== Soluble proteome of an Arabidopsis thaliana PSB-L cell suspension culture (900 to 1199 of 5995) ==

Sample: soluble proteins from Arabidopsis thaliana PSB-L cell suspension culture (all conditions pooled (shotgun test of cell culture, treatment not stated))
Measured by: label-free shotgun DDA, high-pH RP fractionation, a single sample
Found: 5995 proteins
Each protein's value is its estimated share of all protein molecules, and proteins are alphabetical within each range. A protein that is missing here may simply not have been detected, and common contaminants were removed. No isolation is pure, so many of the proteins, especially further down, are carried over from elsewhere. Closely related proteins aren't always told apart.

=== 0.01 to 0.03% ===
AAC1 ADP,ATP carrier protein 1, mitochondrial: annotated in: mitochondrion
ABCF3 ABC transporter F family member 3
ACLA-1 ATP-citrate synthase alpha chain protein 1: annotated in: cytoplasm and cytosol
ACP5 Acyl carrier protein 5, chloroplastic: annotated in: plastid and chloroplast
ACS Acetyl-coenzyme A synthetase, chloroplastic/glyoxysomal: annotated in: plastid and chloroplast
ADK2 Adenylate kinase 3: annotated in: cytoplasm
ADT4 Arogenate dehydratase 4, chloroplastic: annotated in: plastid and chloroplast
AIG2LB AIG2-like protein B: annotated in: cell membrane
AIH Agmatine deiminase
AILP1 Aluminum induced protein with YGL and LRDR motifs
AKHSDH1 Bifunctional aspartokinase/homoserine dehydrogenase 1, chloroplastic: annotated in: plastid and chloroplast
AKR4C9 NADPH-dependent aldo-keto reductase, chloroplastic: annotated in: plastid and chloroplast
AL4 PHD finger protein ALFIN-LIKE 4: annotated in: nucleus
ALDH5F1 Succinate-semialdehyde dehydrogenase, mitochondrial: annotated in: mitochondrion
ALDH7B4 Aldehyde dehydrogenase family 7 member B4
AMY3 Alpha-amylase 3, chloroplastic: annotated in: plastid and chloroplast
AP1M2 AP-1 complex subunit mu-2: annotated in: Golgi and early endosome membrane
AP4M AP-4 complex subunit mu: annotated in: Golgi and membrane
APA1 Aspartic proteinase A1: annotated in: vacuole
AR401 Protein-lysine N-methyltransferase At1g66680
ARA1 L-arabinokinase: annotated in: membrane
ARF3 ADP-ribosylation factor 3: annotated in: Golgi
AT12CYS-1 CHCH domain protein
At1g05350 Ubiquitin-like modifier-activating enzyme 5
At1g06900 Nardilysin-like
At1g07660 Histone H4: annotated in: nucleus and chromosome
At1g09150 Pseudouridine synthase and archaeosine transglycosylase (PUA) domain-containing protein
At1g11930 Pyridoxal phosphate homeostasis protein
At1g23915 Uncharacterized protein
At1g26460 Pentatricopeptide repeat-containing protein At1g26460, mitochondrial: annotated in: mitochondrion
At1g31730 AP-4 complex subunit epsilon: annotated in: Golgi and membrane
At1g42440 At1g42440/F7F22_7
At1g43690 At1g43690/F2J6_4
At1g47820 T2E6.7
At1g50920 Nucleolar GTP-binding protein 1: annotated in: nucleus and nucleolus
At1g52730 Serine-threonine kinase receptor-associated protein
At1g56190 Phosphoglycerate kinase 2, chloroplastic: annotated in: plastid and chloroplast
At1g60690 Probable aldo-keto reductase 3
At1g62640 Beta-ketoacyl-[acyl-carrier-protein] synthase III, chloroplastic: annotated in: plastid and chloroplast
At1g66530 Arginine--tRNA ligase, cytoplasmic: annotated in: cytoplasm and cytosol
At1g67680 Signal recognition particle subunit SRP72
At1g68680 At1g68680
At1g73940 At1g73940/F2P9_19
At1g76140 Prolyl endopeptidase
At2g02160 Zinc finger CCCH domain-containing protein 17
At2g21870 Probable ATP synthase 24 kDa subunit, mitochondrial: annotated in: mitochondrion
At2g23370 Cyclin delta-3
At2g23820 5'-deoxynucleotidase
At2g33840 Tyrosine--tRNA ligase 1, cytoplasmic: annotated in: cytoplasm and cytosol
At2g35900 Mal d 1-associated protein
At2g37230 Large ribosomal subunit protein mL102 (rPPR5): annotated in: mitochondrion
At2g39270 Probable adenylate kinase 6, chloroplastic: annotated in: plastid and chloroplast
At2g42710 Large ribosomal subunit protein uL1c
At2g43720 At2g43720/F18O19.17
At2g47640 Small nuclear ribonucleoprotein Sm D2
At3g07640 At3g07640
At3g12260 NADH dehydrogenase [ubiquinone] 1 alpha subcomplex subunit 6: annotated in: mitochondrion
At3g13160 Small ribosomal subunit protein mS79 (rPPR3b): annotated in: mitochondrion
At3g13860 Chaperonin CPN60-like 2, mitochondrial: annotated in: mitochondrion
At3g15090 AT3g15090/K15M2_24
At3g16565 Threonyl and alanyl tRNA synthetase second additional domain-containing protein
At3g23325 Uncharacterized protein At3g23325
At3g25150 AT3g25150/MJL12_9
At3g25545 AT3g25550/MWL2_17
At3g25580 Thioredoxin superfamily protein
At3g45190 SIT4 phosphatase-associated family protein
At3g52300 ATP synthase subunit d, mitochondrial: annotated in: mitochondrion
At3g52390 At3g52390
At3g52990 Pyruvate kinase
At3g58180 Deoxyhypusine hydroxylase
At4g04180 P-loop containing nucleoside triphosphate hydrolases superfamily protein
At4g08520 Coatomer subunit zeta-3: annotated in: cytoplasm and Golgi
At4g09520 Cofactor-independent phosphoglycerate mutase
At4g18440 Adenylosuccinate lyase
At4g18905 AT4g18900/F13C5_70
At4g21660 At4g21660
At4g31790 Probable diphthine methyl ester synthase
At4g32605 AT4G32605 protein
At4g35850 Pentatricopeptide repeat-containing protein At4g35850, mitochondrial: annotated in: mitochondrion
At4g36680 Small ribosomal subunit protein mL103 (rPPR7): annotated in: mitochondrion
At4g36750 Probable NAD(P)H dehydrogenase (quinone) FQR1-like 2: annotated in: cell membrane
At4g38220 Aminoacylase-1
At4g38370 Phosphoglycerate mutase family protein
At5g08100 Isoaspartyl peptidase/L-asparaginase 1
At5g08570 Pyruvate kinase
At5g10460 At5g10460
At5g11330 At5g11330
At5g11580 AT5g11580/F15N18_170
At5g13560 At5g13560
At5g17530 phosphoglucomutase (alpha-D-glucose-1,6-bisphosphate-dependent)
At5g25080 Nuclear nucleic acid-binding protein C1D
At5g25754 Eukaryotic translation initiation factor 3 subunit L
At5g37475 Eukaryotic translation initiation factor 3 subunit J
At5g39570 Uncharacterized protein At5g39570
At5g55070 Dihydrolipoyllysine-residue succinyltransferase component of 2-oxoglutarate dehydrogenase complex 1, mitochondrial: annotated in: mitochondrion
At5g61510 Probable quinone oxidoreductase
ATG3 Autophagy-related protein 3: annotated in: cytoplasm
ATHA2-1 F17A17.37 protein
ATPC ATP synthase subunit gamma, mitochondrial: annotated in: mitochondrion
ATS1 Glycerol-3-phosphate acyltransferase, chloroplastic: annotated in: plastid and chloroplast
BAG4 BAG family molecular chaperone regulator 4
BCAT3 Branched-chain-amino-acid aminotransferase 3, chloroplastic: annotated in: plastid and chloroplast
BETAA-AD Beta-adaptin-like protein A: annotated in: Golgi and cytoplasmic vesicle
BETAB-AD Beta-adaptin-like protein B: annotated in: Golgi and cytoplasmic vesicle
BIG5 Brefeldin A-inhibited guanine nucleotide-exchange protein 5: annotated in: cytoplasm and cytosol
BOLA2 Protein BOLA2: annotated in: cytoplasm and nucleus
BRO1 Vacuolar-sorting protein BRO1: annotated in: cytoplasm and late endosome
BTF3 Basic transcription factor 3
CAP1 Cyclase-associated protein 1
CDKA-1 Cyclin-dependent kinase A-1: annotated in: cytoplasm and nucleus
CFIS2 Pre-mRNA cleavage factor Im 25 kDa subunit 2: annotated in: nucleus
CHY1 3-hydroxyisobutyryl-CoA hydrolase 1: annotated in: peroxisome
CKA4 Casein kinase II subunit alpha-4, chloroplastic: annotated in: plastid and chloroplast
CKS2 Cyclin-dependent kinases regulatory subunit 2
CLPC1 Chaperone protein ClpC1, chloroplastic: annotated in: plastid and chloroplast
CLPF Clp protease adapter protein ClpF, chloroplastic: annotated in: plastid and chloroplast
clpP1 Chloroplastic ATP-dependent Clp protease proteolytic subunit 1: annotated in: plastid and chloroplast
CLPP3 ATP-dependent Clp protease proteolytic subunit 3, chloroplastic: annotated in: plastid and chloroplast
CML27 Probable calcium-binding protein CML27
CNX1 Molybdopterin biosynthesis protein CNX1
COX5B-1 Cytochrome c oxidase subunit 5b-1, mitochondrial: annotated in: mitochondrion
CPEFG Elongation factor G, chloroplastic: annotated in: plastid and chloroplast
CPK3 Calcium-dependent protein kinase 3: annotated in: cytoplasm and nucleus
CSN1 COP9 signalosome complex subunit 1: annotated in: cytoplasm and nucleus
CSN6A COP9 signalosome complex subunit 6a: annotated in: cytoplasm and nucleus
CSN7 COP9 signalosome complex subunit 7: annotated in: cytoplasm and nucleus
CSN8 COP9 signalosome complex subunit 8: annotated in: cytoplasm and nucleus
CSY3 Citrate synthase 3, peroxisomal: annotated in: peroxisome
CUL1 Cullin-1: annotated in: nucleus and cytoplasm
CXE5 Probable carboxylesterase 5
CYC1-1 Cytochrome c1 1, heme protein, mitochondrial: annotated in: mitochondrion
CYP71 Peptidyl-prolyl cis-trans isomerase CYP71: annotated in: nucleus
DAPB2 4-hydroxy-tetrahydrodipicolinate reductase 2, chloroplastic: annotated in: plastid and chloroplast
DCP5 Protein decapping 5: annotated in: cytoplasm and p-body
DGR2 Protein DUF642 L-GALACTONO-1,4-LACTONE-RESPONSIVE GENE 2: annotated in: secreted and cell wall
DHDPS2 4-hydroxy-tetrahydrodipicolinate synthase 2, chloroplastic: annotated in: plastid and chloroplast
DHS1 Phospho-2-dehydro-3-deoxyheptonate aldolase 1, chloroplastic: annotated in: plastid and chloroplast
DJ1B Protein DJ-1 homolog B: annotated in: plastid and chloroplast
DL3040W protein-histidine N-methyltransferase
DL3505W At4g14930
DL3860C Adenylyl cyclase
E1-BETA-2 Pyruvate dehydrogenase E1 component subunit beta-3, chloroplastic: annotated in: plastid and chloroplast
ECR1 NEDD8-activating enzyme E1 catalytic subunit: annotated in: nucleus
EIF(ISO)4E Eukaryotic translation initiation factor isoform 4E
EIF(ISO)4G1 Eukaryotic translation initiation factor isoform 4G-1
EIF(ISO)4G2 Eukaryotic translation initiation factor isoform 4G-2
emb2742 CTP synthase
EMB3004 Bifunctional 3-dehydroquinate dehydratase/shikimate dehydrogenase, chloroplastic: annotated in: plastid and chloroplast
ETFA Electron transfer flavoprotein subunit alpha, mitochondrial: annotated in: mitochondrion
EXO Protein EXORDIUM: annotated in: secreted and extracellular space
F17A17.6 thiohydroximate-O-sulfate sulfate/sulfur-lyase (nitrile-forming)
FER2 Ferritin-2, chloroplastic: annotated in: plastid and chloroplast
FER4 Ferritin-4, chloroplastic: annotated in: plastid and chloroplast
FH Frataxin, mitochondrial: annotated in: mitochondrion
FOLD4 Bifunctional protein FolD 4, chloroplastic: annotated in: plastid and chloroplast
FTSZ1 Cell division protein FtsZ homolog 1, chloroplastic: annotated in: plastid and chloroplast
GEK1 D-aminoacyl-tRNA deacylase: annotated in: nucleus and cytoplasm
GEP Probable glutamyl endopeptidase, chloroplastic: annotated in: plastid and chloroplast
GID8 Protein GID8 homolog: annotated in: cytoplasm
GLCAK1 Glucuronokinase 1
GLT1 Glutamate synthase 1 [NADH], chloroplastic: annotated in: plastid and chloroplast
GNAT8 GCN5-related N-acetyltransferase 8: annotated in: cytoplasm and nucleus
GPP2 (DL)-glycerol-3-phosphatase 2: annotated in: cytoplasm
GSDA Guanosine deaminase: annotated in: cytoplasm and nucleus
GSTU17 Glutathione S-transferase U17: annotated in: cytoplasm and cytosol
GSTU7 Glutathione S-transferase U7: annotated in: cytoplasm and cytosol
HDT4 Histone deacetylase HDT4: annotated in: nucleus and nucleolus
HISN2 Histidine biosynthesis bifunctional protein hisIE, chloroplastic: annotated in: plastid and chloroplast
HISN6B/HISN6A Histidinol-phosphate aminotransferase 2, chloroplastic: annotated in: plastid and chloroplast
HISN8 Histidinol dehydrogenase, chloroplastic: annotated in: plastid and chloroplast
HMGS Hydroxymethylglutaryl-CoA synthase
HMT-2 Homocysteine S-methyltransferase 2
HSK Homoserine kinase: annotated in: plastid and chloroplast
HSP70-17 Heat shock 70 kDa protein 17: annotated in: endoplasmic reticulum
HTD1 Protein HEAT STRESS TOLERANT DWD 1
IMPA4 Importin subunit alpha-4: annotated in: nucleus
ISPH 4-hydroxy-3-methylbut-2-enyl diphosphate reductase, chloroplastic: annotated in: plastid and chloroplast
ISS1 Aromatic aminotransferase ISS1: annotated in: cytoplasm
KAB1 Probable voltage-gated potassium channel subunit beta
KETCH1 ARM repeat superfamily protein
KJC1 ADP-glucose pyrophosphorylase family protein
LAP2 Leucine aminopeptidase 2, chloroplastic: annotated in: plastid and chloroplast
LFNR2 Ferredoxin--NADP reductase, leaf isozyme 2, chloroplastic: annotated in: plastid and chloroplast
LIP5 Protein HOMOLOG OF MAMMALIAN LYST-INTERACTING PROTEIN 5: annotated in: cytoplasm and endosome membrane
LSM3B Sm-like protein LSM3B: annotated in: cytoplasm and nucleus
LSM8 Sm-like protein LSM8: annotated in: nucleus
LTD Protein LHCP TRANSLOCATION DEFECT: annotated in: plastid and chloroplast
MAB16.20 Alpha/beta-Hydrolases superfamily protein
MAP65-1 65-kDa microtubule-associated protein 1: annotated in: nucleus and cytoplasm
MDB19.5 Alpha/beta-Hydrolases superfamily protein
MEFG2 Elongation factor G-2, mitochondrial: annotated in: mitochondrion
Mge1 GrpE protein homolog 1, mitochondrial: annotated in: mitochondrion
Mge2 GrpE protein homolog 2, mitochondrial: annotated in: mitochondrion
MQJ16.2 ZPR1 zinc-finger domain protein
MS2 5-methyltetrahydropteroyltriglutamate--homocysteine methyltransferase 2: annotated in: cytoplasm and cytosol
MSI2 WD-40 repeat-containing protein MSI2: annotated in: nucleus
MTACP2 Acyl carrier protein 2, mitochondrial: annotated in: mitochondrion
MTHFR2 Methylenetetrahydrofolate reductase (NADH) 2
MTI20.11 At5g57860
MTK Methylthioribose kinase
NADP-ME4 NADP-dependent malic enzyme 4, chloroplastic: annotated in: plastid and chloroplast
NF-YB11 DNA polymerase II subunit B4: annotated in: nucleus
NODGS Nodulin/glutamine synthase-like protein
NOP5-1 Probable nucleolar protein 5-1: annotated in: nucleus and nucleolus
NRPB11 DNA-directed RNA polymerases II, IV and V subunit 11: annotated in: nucleus
NRPB8B DNA-directed RNA polymerases II, IV and V subunit 8B: annotated in: nucleus
OOP Organellar oligopeptidase A, chloroplastic/mitochondrial: annotated in: mitochondrion and plastid
ORP3B Oxysterol-binding protein-related protein 3B
OVA1 Methionine--tRNA ligase, chloroplastic/mitochondrial: annotated in: plastid and chloroplast
PAB2 Polyadenylate-binding protein 2: annotated in: cytoplasm and nucleus
PAG1 Proteasome subunit alpha type-3: annotated in: cytoplasm and nucleus
PAHX Phytanoyl-CoA dioxygenase
PAP3 Probable plastid-lipid-associated protein 3, chloroplastic: annotated in: plastid and chloroplast
PAP6 Plastid-lipid-associated protein 6, chloroplastic: annotated in: plastid and chloroplast
PAT Bifunctional aspartate aminotransferase and glutamate/aspartate-prephenate aminotransferase: annotated in: plastid and chloroplast
PBD1 Proteasome subunit beta type-2-A: annotated in: cytoplasm and nucleus
PCMP-H66 Pentatricopeptide repeat-containing protein At2g15690, mitochondrial: annotated in: mitochondrion
PCP1 WD repeat protein
PDIL1-2 Protein disulfide isomerase-like 1-2: annotated in: endoplasmic reticulum
PDX12 Pyridoxal 5'-phosphate synthase-like subunit PDX1.2: annotated in: cytoplasm
PDX13 Pyridoxal 5'-phosphate synthase subunit PDX1.3: annotated in: cytoplasm and cell membrane
PFD4 Prefoldin subunit 4: annotated in: cytoplasm and nucleus
PFD5 Prefoldin subunit 5: annotated in: cytoplasm and nucleus
PGI1 Glucose-6-phosphate isomerase 1, chloroplastic: annotated in: plastid and chloroplast
PGL3 6-phosphogluconolactonase 3, chloroplastic: annotated in: plastid and chloroplast
PGLP2 Phosphoglycolate phosphatase 2
PGM Phosphoglycerate mutase-like protein
PHB3 Prohibitin-3, mitochondrial: annotated in: cell membrane and mitochondrion
PHS1 Alpha-glucan phosphorylase 1: annotated in: plastid and chloroplast
PK Pyridoxal kinase
PKP3 Plastidial pyruvate kinase 3, chloroplastic: annotated in: plastid and chloroplast
PLP3B Thioredoxin domain-containing protein PLP3B: annotated in: cytoplasm and nucleus
PP2AA3 Serine/threonine-protein phosphatase 2A 65 kDa regulatory subunit A gamma isoform: annotated in: cytoplasm and cytosol
PP2AB1 Serine/threonine protein phosphatase 2A 55 kDa regulatory subunit B alpha isoform
PPA2 Soluble inorganic pyrophosphatase 2: annotated in: cytoplasm
PPA5 Soluble inorganic pyrophosphatase 5: annotated in: cytoplasm
PPR336 Small ribosomal subunit protein mS86 (rPPR1): annotated in: mitochondrion
PRMT13 Probable histone-arginine methyltransferase 1.3: annotated in: nucleus and cytoplasm
PRS2 Ribose-phosphate pyrophosphokinase 2, chloroplastic: annotated in: plastid and chloroplast
PUR2 Phosphoribosylamine--glycine ligase, chloroplastic: annotated in: plastid and chloroplast
PUX5 Plant UBX domain-containing protein 5
PUX8 Plant UBX domain-containing protein 8
RANBP1B Ran-binding protein 1 homolog b: annotated in: nucleus and nuclear pore complex
RBG4 Glycine-rich RNA-binding protein 4, mitochondrial: annotated in: mitochondrion and secreted
RBG8 Glycine-rich RNA-binding protein 8: annotated in: cytoplasm and nucleus
RD21B Probable cysteine protease RD21B
RFNR1 Ferredoxin--NADP reductase, root isozyme 1, chloroplastic: annotated in: plastid and chloroplast
RGTB1 Geranylgeranyl transferase type-2 subunit beta 1
RH22 DEAD-box ATP-dependent RNA helicase 22
RH3 DEAD-box ATP-dependent RNA helicase 3, chloroplastic: annotated in: plastid and chloroplast
RPL12C/RPL12A Large ribosomal subunit protein bL12cx: annotated in: plastid and chloroplast
RPL14A Large ribosomal subunit protein eL14z
RPL19A Large ribosomal subunit protein eL19x
RPL21E/RPL21A Large ribosomal subunit protein eL21x/eL21w
RPL23A Large ribosomal subunit protein uL14x/uL14z/uL14y
RPL4D Large ribosomal subunit protein uL4y
RPL6B/RPL6C Large ribosomal subunit protein eL6y
RPL9D Large ribosomal subunit protein uL6x
RPN8B 26S proteasome non-ATPase regulatory subunit 7 homolog B
RPS11A Small ribosomal subunit protein uS17z: annotated in: cytoplasm
RPS6B Small ribosomal subunit protein eS6y
RPS7 Small ribosomal subunit protein uS7m: annotated in: mitochondrion
RTNLB4 Reticulon-like protein B4: annotated in: endoplasmic reticulum
S-ACP-DES1 Stearoyl-[acyl-carrier-protein] 9-desaturase 1, chloroplastic: annotated in: plastid and chloroplast
SAE1B-2/SAE1B-1 SUMO-activating enzyme subunit 1B-2: annotated in: nucleus
SAE2 SUMO-activating enzyme subunit 2: annotated in: nucleus
SAP130B/SAP130A Spliceosome-associated protein 130 B: annotated in: nucleus
SBP1 Selenium-binding protein 1
SBT1.8 Subtilisin-like protease SBT1.8: annotated in: secreted
SCPL49 Serine carboxypeptidase-like 49: annotated in: secreted
SDH5 Succinate dehydrogenase subunit 5, mitochondrial: annotated in: mitochondrion
SE Serrate RNA effector molecule: annotated in: nucleus
SEC13A Protein transport protein SEC13 homolog A: annotated in: Golgi and endoplasmic reticulum
SEC23B Protein transport protein SEC23 B: annotated in: cytoplasmic vesicle and copii-coated vesicle membrane
SEC23F Protein transport protein SEC23 F: annotated in: cytoplasmic vesicle and copii-coated vesicle membrane
SFGH S-formylglutathione hydrolase
SGPP Haloacid dehalogenase-like hydrolase domain-containing protein Sgpp
SKD1 Protein SUPPRESSOR OF K(+) TRANSPORT GROWTH DEFECT 1: annotated in: cytoplasm and nucleus
SOX Sulfite oxidase: annotated in: peroxisome
SPDSYN2 Spermidine synthase 2
SPS2 Probable sucrose-phosphate synthase 2
SR34A Serine/arginine-rich splicing factor SR34A: annotated in: nucleus and nucleoplasm
STIC2 Nucleoid-associated protein At2g24020, chloroplastic: annotated in: plastid and chloroplast
SVR3 Putative elongation factor TypA-like SVR3, chloroplastic: annotated in: plastid and chloroplast
SYNC3 Asparagine--tRNA ligase, cytoplasmic 3: annotated in: cytoplasm and cytosol
T19K24.16 At5g44730
TAP46 PP2A regulatory subunit TAP46
TIL Temperature-induced lipocalin-1: annotated in: cell membrane and cytoplasm
TOPP2 Serine/threonine-protein phosphatase PP1 isozyme 2: annotated in: nucleus and cytoplasm
TRAPPC4 Trafficking protein particle complex subunit
TRAPPC5 Trafficking protein particle complex subunit
TRM4B S-adenosyl-L-methionine-dependent methyltransferases superfamily protein
U2AF35B Splicing factor U2af small subunit B: annotated in: nucleus
U2AF65A Splicing factor U2af large subunit A: annotated in: nucleus
UBC3 Ubiquitin-conjugating enzyme E2 3
UEV1D Ubiquitin-conjugating enzyme E2 variant 1D
UP3 Stress-response A/B barrel domain-containing protein UP3: annotated in: peroxisome
UPP Uracil phosphoribosyltransferase, chloroplastic: annotated in: plastid and chloroplast
VHA-C V-type proton ATPase subunit C: annotated in: vacuole
XPO1 Protein EXPORTIN 1A: annotated in: nucleus and nuclear pore complex